== Rattus norvegicus Amy2 – Pancreatic alpha-amylase ==

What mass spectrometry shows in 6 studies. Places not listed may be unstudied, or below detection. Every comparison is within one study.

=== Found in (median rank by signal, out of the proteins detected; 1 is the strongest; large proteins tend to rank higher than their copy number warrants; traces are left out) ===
saliva; rank 7 of 360 (1 study)
spleen; rank 560 of 2600 (1 study)
urine; rank 1000 of 1900 (1 study)
liver; rank 2900 of 4100 (1 study)

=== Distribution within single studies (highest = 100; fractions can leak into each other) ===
spleen 100
tumor cell spheroids 100, angiotumoroids 40, microvascular fragment spheroids 29

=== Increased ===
lung tissue of rats; 6 h after oleic acid vs before treatment: 3.8x (n=3)

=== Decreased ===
angiotumoroids of primary rat breast tumor cells co-cultured with adipose-derived microvascular fragments in low-attachment culture vs spheroids of primary rat breast tumor cells grown in low-attachment culture; angiotumoroid (tumor cells plus microvascular fragments) vs tumor cell spheroid: 2.5x (n=4)